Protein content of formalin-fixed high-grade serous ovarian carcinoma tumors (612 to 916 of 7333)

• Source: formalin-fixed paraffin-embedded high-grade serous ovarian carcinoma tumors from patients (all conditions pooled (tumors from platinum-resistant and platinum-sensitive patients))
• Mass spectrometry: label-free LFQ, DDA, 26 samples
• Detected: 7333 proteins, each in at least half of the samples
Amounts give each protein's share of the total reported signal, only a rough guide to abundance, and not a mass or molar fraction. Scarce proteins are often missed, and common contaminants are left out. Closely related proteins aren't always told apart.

| Gene name | Description | Abundance (%) | Detected in |
| --- | --- | --- | --- |
| SUCLG2 | Succinate--CoA ligase [GDP-forming] subunit beta, mitochondrial | 0.031 | 26/26 |
| GARS1 | Glycine--tRNA ligase | 0.031 | 26/26 |
| EIF4A2 | Eukaryotic initiation factor 4A-II | 0.031 | 26/26 |
| ATP5F1C | ATP synthase F(1) complex subunit gamma, mitochondrial | 0.031 | 26/26 |
| RAP1B/RAP1BL | Ras-related protein Rap-1b | 0.031 | 26/26 |
| PSMB1 | Proteasome subunit beta type-1 | 0.031 | 26/26 |
| BANF1 | Barrier-to-autointegration factor | 0.03 | 26/26 |
| SNU13 | NHP2-like protein 1 | 0.03 | 26/26 |
| THRAP3 | Thyroid hormone receptor-associated protein 3 | 0.03 | 26/26 |
| ST13/ST13P5 | Hsc70-interacting protein | 0.03 | 26/26 |
| TUBA1A | Tubulin alpha-1A chain | 0.03 | 26/26 |
| NNT | NAD(P) transhydrogenase, mitochondrial | 0.03 | 26/26 |
| PDHB | Pyruvate dehydrogenase E1 component subunit beta, mitochondrial | 0.03 | 26/26 |
| MARCKS | Myristoylated alanine-rich C-kinase substrate | 0.03 | 26/26 |
| MACROH2A2 | Core histone macro-H2A.2 | 0.03 | 26/26 |
| CDC42 | Cell division control protein 42 homolog | 0.03 | 26/26 |
| NNMT | Nicotinamide N-methyltransferase | 0.03 | 26/26 |
| TPT1 | Translationally-controlled tumor protein | 0.03 | 26/26 |
| ACTB | Actin, cytoplasmic 1 | 0.03 | 26/26 |
| RPLP1 | Large ribosomal subunit protein P1 | 0.03 | 26/26 |
| H1-2 | Histone H1.2 | 0.03 | 26/26 |
| GPD2 | Glycerol-3-phosphate dehydrogenase, mitochondrial | 0.03 | 26/26 |
| SRSF7 | Serine/arginine-rich splicing factor 7 | 0.03 | 26/26 |
| NASP | Nuclear autoantigenic sperm protein | 0.029 | 26/26 |
| PSMD11 | 26S proteasome non-ATPase regulatory subunit 11 | 0.029 | 26/26 |
| SRP14 | Signal recognition particle 14 kDa protein | 0.029 | 26/26 |
| HINT1 | Adenosine 5'-monophosphoramidase HINT1 | 0.029 | 26/26 |
| EIF3L | Eukaryotic translation initiation factor 3 subunit L | 0.029 | 26/26 |
| RANBP2 | E3 SUMO-protein ligase RanBP2 | 0.029 | 26/26 |
| NDUFS1 | NADH-ubiquinone oxidoreductase 75 kDa subunit, mitochondrial | 0.029 | 26/26 |
| UPF1 | Regulator of nonsense transcripts 1 | 0.029 | 26/26 |
| ARPC5 | Actin-related protein 2/3 complex subunit 5 | 0.029 | 26/26 |
| NAMPT | Nicotinamide phosphoribosyltransferase | 0.029 | 26/26 |
| IPO5 | Importin-5 | 0.029 | 26/26 |
| SEC22B | Vesicle-trafficking protein SEC22b | 0.029 | 26/26 |
| S100A9 | Protein S100-A9 | 0.029 | 26/26 |
| UBR4 | E3 ubiquitin-protein ligase UBR4 | 0.029 | 26/26 |
| CYB5R3 | NADH-cytochrome b5 reductase 3 | 0.029 | 26/26 |
| CCDC6 | Coiled-coil domain-containing protein 6 | 0.029 | 26/26 |
| NARS1 | Asparagine--tRNA ligase, cytoplasmic | 0.029 | 26/26 |
| MT-CO2 | Cytochrome c oxidase subunit 2 | 0.029 | 26/26 |
| VAPA | Vesicle-associated membrane protein-associated protein A | 0.029 | 26/26 |
| PSMA3 | Proteasome subunit alpha type-3 | 0.029 | 26/26 |
| PSMA7 | Proteasome subunit alpha type-7 | 0.029 | 26/26 |
| COX5A | Cytochrome c oxidase subunit 5A, mitochondrial | 0.029 | 26/26 |
| ECH1 | Delta(3,5)-Delta(2,4)-dienoyl-CoA isomerase, mitochondrial | 0.029 | 26/26 |
| FBLN2 | Fibulin-2 | 0.029 | 26/26 |
| PGRMC1 | Membrane-associated progesterone receptor component 1 | 0.029 | 26/26 |
| NOP58 | Nucleolar protein 58 | 0.028 | 26/26 |
| ADH5 | Alcohol dehydrogenase class-3 | 0.028 | 26/26 |
| ITIH1 | Inter-alpha-trypsin inhibitor heavy chain H1 | 0.028 | 26/26 |
| MIF | Macrophage migration inhibitory factor | 0.028 | 26/26 |
| NACA | Nascent polypeptide-associated complex subunit alpha, muscle-specific form | 0.028 | 26/26 |
| CALU | Calumenin | 0.028 | 26/26 |
| H2AZ2/H2AZ1 | Histone H2A.V | 0.028 | 26/26 |
| U2AF2 | Splicing factor U2AF 65 kDa subunit | 0.028 | 26/26 |
| QARS1 | Glutamine--tRNA ligase | 0.028 | 26/26 |
| EIF3E | Eukaryotic translation initiation factor 3 subunit E | 0.028 | 26/26 |
| MOGS | Mannosyl-oligosaccharide glucosidase | 0.028 | 26/26 |
| SEC23A | Protein transport protein Sec23A | 0.028 | 26/26 |
| GMPS | GMP synthase [glutamine-hydrolyzing] | 0.028 | 26/26 |
| SMC1A | Structural maintenance of chromosomes protein 1A | 0.028 | 26/26 |
| FKBP10 | Peptidyl-prolyl cis-trans isomerase FKBP10 | 0.028 | 26/26 |
| GC | Vitamin D-binding protein | 0.028 | 26/26 |
| PSMD1 | 26S proteasome non-ATPase regulatory subunit 1 | 0.028 | 26/26 |
| PITRM1 | Presequence protease, mitochondrial | 0.028 | 26/26 |
| KARS1 | Lysine--tRNA ligase | 0.027 | 26/26 |
| DEK | Protein DEK | 0.027 | 26/26 |
| PSMD3 | 26S proteasome non-ATPase regulatory subunit 3 | 0.027 | 26/26 |
| PSMC6 | 26S proteasome regulatory subunit 10B | 0.027 | 26/26 |
| TFRC | Transferrin receptor protein 1 | 0.027 | 26/26 |
| TUBB6 | Tubulin beta-6 chain | 0.027 | 26/26 |
| ANXA3 | Annexin A3 | 0.027 | 26/26 |
| CA1 | Carbonic anhydrase 1 | 0.027 | 26/26 |
| ACIN1 | Apoptotic chromatin condensation inducer 1 | 0.027 | 26/26 |
| SNRNP70 | U1 small nuclear ribonucleoprotein 70 kDa | 0.027 | 26/26 |
| PAFAH1B3 | Platelet-activating factor acetylhydrolase IB subunit alpha1 | 0.027 | 26/26 |
| TARDBP | TAR DNA-binding protein 43 | 0.027 | 26/26 |
| DLAT | Dihydrolipoyllysine-residue acetyltransferase component of pyruvate dehydrogenase complex, mitochondrial | 0.027 | 26/26 |
| DDX46 | Probable ATP-dependent RNA helicase DDX46 | 0.027 | 26/26 |
| CLTA | Clathrin light chain A | 0.027 | 26/26 |
| VTN | Vitronectin | 0.027 | 26/26 |
| PRMT1 | Protein arginine N-methyltransferase 1 | 0.027 | 26/26 |
| DSTN | Destrin | 0.027 | 26/26 |
| FAM120A | Constitutive coactivator of PPAR-gamma-like protein 1 | 0.027 | 26/26 |
| DDX21 | Nucleolar RNA helicase 2 | 0.027 | 26/26 |
| CYCS | Cytochrome c | 0.027 | 26/26 |
| DNM1L | Dynamin-1-like protein | 0.027 | 26/26 |
| LUC7L2 | Putative RNA-binding protein Luc7-like 2 | 0.026 | 26/26 |
| PSMC1 | 26S proteasome regulatory subunit 4 | 0.026 | 26/26 |
| USP14 | Ubiquitin carboxyl-terminal hydrolase 14 | 0.026 | 26/26 |
| PSMC5 | 26S proteasome regulatory subunit 8 | 0.026 | 26/26 |
| CKB | Creatine kinase B-type | 0.026 | 26/26 |
| GART | Trifunctional purine biosynthetic protein adenosine-3 | 0.026 | 26/26 |
| ECI1 | Enoyl-CoA delta isomerase 1, mitochondrial | 0.026 | 26/26 |
| DECR1 | 2,4-dienoyl-CoA reductase [(3E)-enoyl-CoA-producing], mitochondrial | 0.026 | 26/26 |
| HSD17B4 | Peroxisomal multifunctional enzyme type 2 | 0.026 | 26/26 |
| EIF3B | Eukaryotic translation initiation factor 3 subunit B | 0.026 | 26/26 |
| FBL | rRNA 2'-O-methyltransferase fibrillarin | 0.026 | 26/26 |
| UGGT1 | UDP-glucose:glycoprotein glucosyltransferase 1 | 0.026 | 26/26 |
| SPON1 | Spondin-1 | 0.026 | 26/26 |
| RBBP4 | Histone-binding protein RBBP4 | 0.026 | 26/26 |
| CYFIP1 | Cytoplasmic FMR1-interacting protein 1 | 0.026 | 26/26 |
| RAB10 | Ras-related protein Rab-10 | 0.026 | 26/26 |
| SMC3 | Structural maintenance of chromosomes protein 3 | 0.026 | 26/26 |
| MARS1 | Methionine--tRNA ligase, cytoplasmic | 0.026 | 26/26 |
| IMPDH2 | Inosine-5'-monophosphate dehydrogenase 2 | 0.026 | 26/26 |
| NHERF1 | Na(+)/H(+) exchange regulatory cofactor NHE-RF1 | 0.026 | 26/26 |
| RPS28 | Small ribosomal subunit protein eS28 | 0.026 | 26/26 |
| PDHA1 | Pyruvate dehydrogenase E1 component subunit alpha, somatic form, mitochondrial | 0.026 | 26/26 |
| RNPEP | Aminopeptidase B | 0.026 | 26/26 |
| RPL37A | Large ribosomal subunit protein eL43 | 0.025 | 26/26 |
| APOE | Apolipoprotein E | 0.025 | 26/26 |
| MAPK1 | Mitogen-activated protein kinase 1 | 0.025 | 26/26 |
| ATP5PB | ATP synthase peripheral stalk subunit b, mitochondrial | 0.025 | 26/26 |
| CAPN2 | Calpain-2 catalytic subunit | 0.025 | 26/26 |
| TFG | Protein TFG | 0.025 | 26/26 |
| RECQL | ATP-dependent DNA helicase Q1 | 0.025 | 26/26 |
| SERPINF1 | Pigment epithelium-derived factor | 0.025 | 26/26 |
| MTDH | Protein LYRIC | 0.025 | 26/26 |
| NIBAN2 | Protein Niban 2 | 0.025 | 26/26 |
| GAA | Lysosomal alpha-glucosidase | 0.025 | 26/26 |
| DCTN1 | Dynactin subunit 1 | 0.025 | 26/26 |
| PSMC3 | 26S proteasome regulatory subunit 6A | 0.025 | 26/26 |
| TMED10 | Transmembrane emp24 domain-containing protein 10 | 0.025 | 26/26 |
| ISYNA1 | Inositol-3-phosphate synthase 1 | 0.025 | 26/26 |
| PSMA4 | Proteasome subunit alpha type-4 | 0.025 | 26/26 |
| B4DLN1 | Mitochondrial dicarboxylate carrier | 0.025 | 26/26 |
| TNPO1 | Transportin-1 | 0.025 | 26/26 |
| PTMS | Parathymosin | 0.025 | 26/26 |
| STOML2 | Stomatin-like protein 2, mitochondrial | 0.025 | 26/26 |
| CLU | Clusterin | 0.025 | 26/26 |
| LAMP1 | Lysosome-associated membrane glycoprotein 1 | 0.024 | 26/26 |
| IPO4 | Importin-4 | 0.024 | 26/26 |
| SLC25A24 | Mitochondrial adenyl nucleotide antiporter SLC25A24 | 0.024 | 26/26 |
| BUB3 | Mitotic checkpoint protein BUB3 | 0.024 | 26/26 |
| APRT | Adenine phosphoribosyltransferase | 0.024 | 26/26 |
| TES | Testin | 0.024 | 26/26 |
| SNRPA | U1 small nuclear ribonucleoprotein A | 0.024 | 26/26 |
| SP100 | Nuclear autoantigen Sp-100 | 0.024 | 26/26 |
| LARS1 | Leucine--tRNA ligase, cytoplasmic | 0.024 | 26/26 |
| CPNE1 | Copine-1 | 0.024 | 26/26 |
| EML4 | Echinoderm microtubule-associated protein-like 4 | 0.024 | 26/26 |
| CYRIB | CYFIP-related Rac1 interactor B | 0.024 | 26/26 |
| IFI16 | Gamma-interferon-inducible protein 16 | 0.024 | 26/26 |
| SNRPA1 | U2 small nuclear ribonucleoprotein A' | 0.024 | 26/26 |
| SLC25A11 | Mitochondrial 2-oxoglutarate/malate carrier protein | 0.024 | 26/26 |
| ATP6V1B2 | V-type proton ATPase subunit B, brain isoform | 0.024 | 26/26 |
| HNRNPAB | Heterogeneous nuclear ribonucleoprotein A/B | 0.024 | 26/26 |
| CHCHD3 | MICOS complex subunit MIC19 | 0.024 | 26/26 |
| PPL | Periplakin | 0.024 | 26/26 |
| LMAN2 | Vesicular integral-membrane protein VIP36 | 0.024 | 26/26 |
| PSMB2 | Proteasome subunit beta type-2 | 0.024 | 26/26 |
| F13A1 | Coagulation factor XIII A chain | 0.024 | 26/26 |
| ATP5PD | ATP synthase peripheral stalk subunit d, mitochondrial | 0.024 | 26/26 |
| SMARCA4 | SWI/SNF-related matrix-associated actin-dependent regulator of chromatin subfamily A member 4 | 0.024 | 26/26 |
| NAGK | N-acetyl-D-glucosamine kinase | 0.024 | 26/26 |
| APOB | Apolipoprotein B-100 | 0.024 | 26/26 |
| MXRA5 | Matrix-remodeling-associated protein 5 | 0.024 | 26/26 |
| RPS15 | Small ribosomal subunit protein uS19 | 0.024 | 26/26 |
| G6PD | Glucose-6-phosphate 1-dehydrogenase | 0.024 | 26/26 |
| TSN | Translin | 0.023 | 26/26 |
| DDOST | Dolichyl-diphosphooligosaccharide--protein glycosyltransferase 48 kDa subunit | 0.023 | 26/26 |
| CAPRIN1 | Caprin-1 | 0.023 | 26/26 |
| SEC24C | Protein transport protein Sec24C | 0.023 | 26/26 |
| U2SURP | U2 snRNP-associated SURP motif-containing protein | 0.023 | 26/26 |
| MYO1C | Unconventional myosin-Ic | 0.023 | 26/26 |
| RPS27L | Ribosomal protein eS27-like | 0.023 | 26/26 |
| H1-10 | Histone H1.10 | 0.023 | 26/26 |
| PFKM | ATP-dependent 6-phosphofructokinase, muscle type | 0.023 | 26/26 |
| NUDC | Nuclear migration protein nudC | 0.023 | 26/26 |
| PLXNA1 | Plexin-A1 | 0.023 | 26/26 |
| KIAA1217 | Sickle tail protein homolog | 0.023 | 26/26 |
| ALDH1A1 | Aldehyde dehydrogenase 1A1 | 0.023 | 26/26 |
| COL3A1 | Collagen alpha-1(III) chain | 0.023 | 26/26 |
| ERP44 | Endoplasmic reticulum resident protein 44 | 0.023 | 26/26 |
| BLVRB | Flavin reductase (NADPH) | 0.023 | 26/26 |
| PSMC4 | 26S proteasome regulatory subunit 6B | 0.023 | 26/26 |
| RAB2A | Ras-related protein Rab-2A | 0.023 | 26/26 |
| EPHX1 | Epoxide hydrolase 1 | 0.023 | 26/26 |
| C9 | Complement component C9 | 0.023 | 26/26 |
| TPM1 | Tropomyosin 1 | 0.023 | 26/26 |
| SERPING1 | Plasma protease C1 inhibitor | 0.023 | 26/26 |
| NAP1L4 | Nucleosome assembly protein 1-like 4 | 0.023 | 26/26 |
| HLA-A | HLA class I histocompatibility antigen, A alpha chain | 0.023 | 26/26 |
| TSNAX | Translin-associated protein X | 0.023 | 26/26 |
| SUCLG1 | Succinate--CoA ligase [ADP/GDP-forming] subunit alpha, mitochondrial | 0.023 | 26/26 |
| OAS3 | 2'-5'-oligoadenylate synthase 3 | 0.023 | 26/26 |
| AGRN | Agrin | 0.022 | 26/26 |
| ACTR1A | Alpha-centractin | 0.022 | 26/26 |
| GSTK1 | Glutathione S-transferase kappa 1 | 0.022 | 26/26 |
| NUP93 | Nuclear pore complex protein Nup93 | 0.022 | 26/26 |
| EIF3F | Eukaryotic translation initiation factor 3 subunit F | 0.022 | 26/26 |
| SF1 | Splicing factor 1 | 0.022 | 26/26 |
| PDXK | Pyridoxal kinase | 0.022 | 26/26 |
| RBP1 | Retinol-binding protein 1 | 0.022 | 26/26 |
| SNX2 | Sorting nexin-2 | 0.022 | 26/26 |
| RCN1 | Reticulocalbin-1 | 0.022 | 26/26 |
| RAB5C | Ras-related protein Rab-5C | 0.022 | 26/26 |
| GSR | Glutathione reductase, mitochondrial | 0.022 | 26/26 |
| TOP1 | DNA topoisomerase 1 | 0.022 | 26/26 |
| LAMC1 | Laminin subunit gamma-1 | 0.022 | 26/26 |
| CDC37 | Hsp90 co-chaperone Cdc37 | 0.022 | 26/26 |
| S100A8 | Protein S100-A8 | 0.022 | 26/26 |
| AFG3L2 | Mitochondrial inner membrane m-AAA protease component AFG3L2 | 0.022 | 26/26 |
| ESD | S-formylglutathione hydrolase | 0.022 | 26/26 |
| RPA1 | Replication protein A 70 kDa DNA-binding subunit | 0.022 | 26/26 |
| IARS2 | Isoleucine--tRNA ligase, mitochondrial | 0.022 | 26/26 |
| GLO1 | Lactoylglutathione lyase | 0.022 | 26/26 |
| MCM7 | DNA replication licensing factor MCM7 | 0.022 | 26/26 |
| SARS1 | Serine--tRNA ligase, cytoplasmic | 0.022 | 26/26 |
| SMARCC2 | SWI/SNF complex subunit SMARCC2 | 0.022 | 26/26 |
| SLIRP | SRA stem-loop-interacting RNA-binding protein, mitochondrial | 0.022 | 26/26 |
| ATP2B4 | Plasma membrane calcium-transporting ATPase 4 | 0.022 | 26/26 |
| PDLIM3 | PDZ and LIM domain protein 3 | 0.022 | 26/26 |
| EHD4 | EH domain-containing protein 4 | 0.022 | 26/26 |
| NDRG1 | Protein NDRG1 | 0.022 | 26/26 |
| ATL3 | Atlastin-3 | 0.022 | 26/26 |
| P4HA1 | Prolyl 4-hydroxylase subunit alpha-1 | 0.022 | 26/26 |
| SARS2 | Serine--tRNA ligase, mitochondrial | 0.022 | 26/26 |
| SSRP1 | FACT complex subunit SSRP1 | 0.022 | 26/26 |
| CAPZA2 | F-actin-capping protein subunit alpha-2 | 0.022 | 26/26 |
| RBM39 | RNA-binding protein 39 | 0.022 | 26/26 |
| BZW1 | eIF5-mimic protein 2 | 0.021 | 26/26 |
| BCLAF1 | Bcl-2-associated transcription factor 1 | 0.021 | 26/26 |
| MCM3 | DNA replication licensing factor MCM3 | 0.021 | 26/26 |
| U2AF1 | Splicing factor U2AF 35 kDa subunit | 0.021 | 26/26 |
| GNB1 | Guanine nucleotide-binding protein G(I)/G(S)/G(T) subunit beta-1 | 0.021 | 26/26 |
| SAFB | Scaffold attachment factor B1 | 0.021 | 26/26 |
| SRP9 | Signal recognition particle 9 kDa protein | 0.021 | 26/26 |
| MCM6 | DNA replication licensing factor MCM6 | 0.021 | 26/26 |
| API5 | Apoptosis inhibitor 5 | 0.021 | 26/26 |
| STRAP | Serine-threonine kinase receptor-associated protein | 0.021 | 26/26 |
| DDT/DDTL | D-dopachrome decarboxylase | 0.021 | 26/26 |
| LONP1 | Lon protease homolog, mitochondrial | 0.021 | 26/26 |
| PSMB4 | Proteasome subunit beta type-4 | 0.021 | 26/26 |
| IGF2BP2 | Insulin-like growth factor 2 mRNA-binding protein 2 | 0.021 | 26/26 |
| PRPF6 | Pre-mRNA-processing factor 6 | 0.021 | 26/26 |
| UBAP2L | Ubiquitin-associated protein 2-like | 0.021 | 26/26 |
| CRYZ | Quinone oxidoreductase | 0.021 | 26/26 |
| LRBA | Lipopolysaccharide-responsive and beige-like anchor protein | 0.021 | 26/26 |
| PPM1G | Protein phosphatase 1G | 0.021 | 26/26 |
| NAXE | NAD(P)H-hydrate epimerase | 0.021 | 26/26 |
| GLOD4 | Glyoxalase domain-containing protein 4 | 0.021 | 26/26 |
| SDHB | Succinate dehydrogenase [ubiquinone] iron-sulfur subunit, mitochondrial | 0.021 | 26/26 |
| SH3BGRL | Adapter SH3BGRL | 0.021 | 26/26 |
| SCRIB | Protein scribble homolog | 0.021 | 26/26 |
| DKC1 | H/ACA ribonucleoprotein complex subunit DKC1 | 0.021 | 26/26 |
| FXR1 | RNA-binding protein FXR1 | 0.021 | 26/26 |
| MCM5 | DNA replication licensing factor MCM5 | 0.021 | 26/26 |
| ATAD3A | ATPase family AAA domain-containing protein 3A | 0.021 | 26/26 |
| EIF6 | Eukaryotic translation initiation factor 6 | 0.021 | 26/26 |
| RANBP1 | Ran-specific GTPase-activating protein | 0.021 | 26/26 |
| PABPC4 | Polyadenylate-binding protein 4 | 0.021 | 26/26 |
| ALDH1B1 | Aldehyde dehydrogenase X, mitochondrial | 0.021 | 26/26 |
| YARS1 | Tyrosine--tRNA ligase, cytoplasmic | 0.021 | 26/26 |
| ITIH2 | Inter-alpha-trypsin inhibitor heavy chain H2 | 0.021 | 26/26 |
| DCTN2 | Dynactin subunit 2 | 0.021 | 26/26 |
| PSAT1 | Phosphoserine aminotransferase | 0.021 | 26/26 |
| PRELP | Prolargin | 0.021 | 26/26 |
| ILK | Scaffold protein ILK | 0.021 | 26/26 |
| MCM4 | DNA replication licensing factor MCM4 | 0.021 | 26/26 |
| SMARCA5 | SWI/SNF-related matrix-associated actin-dependent regulator of chromatin subfamily A member 5 | 0.02 | 26/26 |
| HNRNPDL | Heterogeneous nuclear ribonucleoprotein D-like | 0.02 | 26/26 |
| TCOF1 | Treacle protein | 0.02 | 26/26 |
| ISG15 | Ubiquitin-like protein ISG15 | 0.02 | 26/26 |
| PSMB5 | Proteasome subunit beta type-5 | 0.02 | 26/26 |
| DNPEP | Aspartyl aminopeptidase | 0.02 | 26/26 |
| PRMT5 | Protein arginine N-methyltransferase 5 | 0.02 | 26/26 |
| CDV3 | Protein CDV3 homolog | 0.02 | 26/26 |
| ARHGDIB | Rho GDP-dissociation inhibitor 2 | 0.02 | 26/26 |
| GDI1 | Rab GDP dissociation inhibitor alpha | 0.02 | 26/26 |
| AP2M1 | AP-2 complex subunit mu | 0.02 | 26/26 |
| UBA2 | SUMO-activating enzyme subunit 2 | 0.02 | 26/26 |
| LPP | Lipoma-preferred partner | 0.02 | 26/26 |
| OTUB1 | Ubiquitin thioesterase OTUB1 | 0.02 | 26/26 |
| STAT3 | Signal transducer and activator of transcription 3 | 0.02 | 26/26 |
| COTL1 | Coactosin-like protein | 0.02 | 26/26 |
| CYC1 | Cytochrome c1, heme protein, mitochondrial | 0.02 | 26/26 |
| SAE1 | SUMO-activating enzyme subunit 1 | 0.02 | 26/26 |
| CTBP2 | C-terminal-binding protein 2 | 0.02 | 26/26 |
| SART3 | Spliceosome associated factor 3, U4/U6 recycling protein | 0.02 | 26/26 |
| SERPINB6 | Serpin B6 | 0.02 | 26/26 |
| TRIM25 | E3 ubiquitin/ISG15 ligase TRIM25 | 0.02 | 26/26 |
| CDC5L | Cell division cycle 5-like protein | 0.02 | 26/26 |
| OPA1 | Dynamin-like GTPase OPA1, mitochondrial | 0.02 | 26/26 |
| NSF | Vesicle-fusing ATPase | 0.02 | 26/26 |
| BCAT1 | Branched-chain-amino-acid aminotransferase, cytosolic | 0.02 | 26/26 |
| FARSB | Phenylalanine--tRNA ligase beta subunit | 0.02 | 26/26 |
| RCC1 | Regulator of chromosome condensation | 0.02 | 26/26 |
| MAP1B | Microtubule-associated protein 1B | 0.02 | 26/26 |
| GSPT1 | Eukaryotic peptide chain release factor GTP-binding subunit ERF3A | 0.02 | 26/26 |
| EIF3D | Eukaryotic translation initiation factor 3 subunit D | 0.02 | 26/26 |
| SFXN1 | Sideroflexin-1 | 0.02 | 26/26 |
| CNBP | CCHC-type zinc finger nucleic acid binding protein | 0.02 | 25/26 |
| SON | Protein SON | 0.02 | 26/26 |
| AKAP12 | A-kinase anchor protein 12 | 0.02 | 26/26 |
| POR | NADPH--cytochrome P450 reductase | 0.02 | 26/26 |
| ITIH4 | Inter-alpha-trypsin inhibitor heavy chain H4 | 0.02 | 26/26 |
| PPP1R12A | Protein phosphatase 1 regulatory subunit 12A | 0.02 | 26/26 |
| ADH1B | All-trans-retinol dehydrogenase [NAD(+)] ADH1B | 0.02 | 26/26 |
| AKR7A2 | Aflatoxin B1 aldehyde reductase member 2 | 0.019 | 26/26 |
| SGPL1 | Sphingosine-1-phosphate lyase 1 | 0.019 | 26/26 |
| SPTBN2 | Spectrin beta chain, non-erythrocytic 2 | 0.019 | 26/26 |
| ALDH6A1 | Methylmalonate-semialdehyde/malonate-semialdehyde dehydrogenase [acylating], mitochondrial | 0.019 | 26/26 |